**BT_1760 (Glycoside hydrolase family 32), Bacteroides thetaiotaomicron [Q8A6W6]**

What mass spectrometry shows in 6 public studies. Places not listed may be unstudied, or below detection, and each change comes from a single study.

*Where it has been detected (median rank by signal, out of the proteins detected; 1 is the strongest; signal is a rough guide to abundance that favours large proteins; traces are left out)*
• cultured cells — no. 470 of 2000 (3 studies, 35 to 550)
• cultured cells (Bacteroides thetaiotaomicron with Agathobacter rectalis) — no. 940 of 2000 (1 study)

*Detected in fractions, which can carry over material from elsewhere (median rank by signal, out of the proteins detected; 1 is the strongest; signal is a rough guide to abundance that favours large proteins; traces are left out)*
• cultured cells, outer membrane vesicles — no. 3 of 760 (1 study)
• cultured cells, membranes — no. 13 of 3200 (1 study)

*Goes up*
• Bacteroides thetaiotaomicron VPI-5482 cultures in minimal medium; soy protein vs glucose as sole carbon source: 2.8× (n=3)
• whole cells of Bacteroides thetaiotaomicron VPI-5482; ppGpp0 in rokA deletion vs rokA deletion alone: 1.7× (n=5)
• whole cells of Bacteroides thetaiotaomicron VPI-5482; rokA deletion in ppGpp0 background vs ppGpp0 alone: 3.8× (n=6)

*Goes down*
• Bacteroides thetaiotaomicron VPI-5482 cultures in minimal medium; yeast protein vs glucose as sole carbon source: quantified only in Glucose (n=3)
• Bacteroides thetaiotaomicron grown anaerobically in mGAM medium; co-culture with Agathobacter rectalis vs mono-culture: 2.2× (n=4)
• whole cells of Bacteroides thetaiotaomicron VPI-5482; BT1221 (G6PDH) deletion vs wild type: 3.2× (n=6)
• whole cells of Bacteroides thetaiotaomicron VPI-5482; rokA (glucokinase) deletion vs wild type: 3.3× (n=5)